## W03F9.1 – Zinc finger protein ZPR1 homolog, Caenorhabditis elegans

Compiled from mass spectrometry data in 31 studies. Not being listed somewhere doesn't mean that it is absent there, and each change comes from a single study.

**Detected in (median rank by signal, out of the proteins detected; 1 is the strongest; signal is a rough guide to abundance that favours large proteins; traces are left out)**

embryo [rank 580 of 1900 (1 study)]
young adult [rank 1200 of 4900 (3 studies, 680 to 1200)]
whole organism [rank 1100 of 4100 (6 studies, 790 to 2000)]
whole animal [rank 1200 of 4300 (5 studies, 360 to 2400)]
whole body [rank 1500 of 5100 (8 studies, middle half 1100 to 2100)]
L4 larva [rank 1400 of 3800 (2 studies, 910 to 2000)]
whole worm [rank 940 of 1400 (1 study)]
gonad [rank 1400 of 2500 (1 study)]
larva [rank 1600 of 3300 (1 study)]
gravid adult [rank 1800 of 3400 (1 study)]
adult worm [rank 1400 of 2100 (1 study)]
intestine [rank 1500 of 2100 (1 study)]
dauer larva [rank 1900 of 3100 (1 study)]

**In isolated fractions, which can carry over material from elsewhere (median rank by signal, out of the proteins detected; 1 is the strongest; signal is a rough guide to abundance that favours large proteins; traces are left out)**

whole animal, insoluble fraction [rank 1100 of 3900 (1 study)]
whole-animal lysate, soluble fraction [rank 1100 of 4000 (1 study)]

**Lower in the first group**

adult day 5 vs adult day 1 — single whole adult Caenorhabditis elegans worms — 1.6× (n=11)

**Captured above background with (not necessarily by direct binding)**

GCN-1 pull-down vs N2 control — GFP-Trap pull-downs from Caenorhabditis elegans — quantified only in GCN-1 IP (n=3)

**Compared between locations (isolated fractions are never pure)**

gonad vs intestine, tissue pooled from five worms — Caenorhabditis elegans — 2.9× higher (n=4)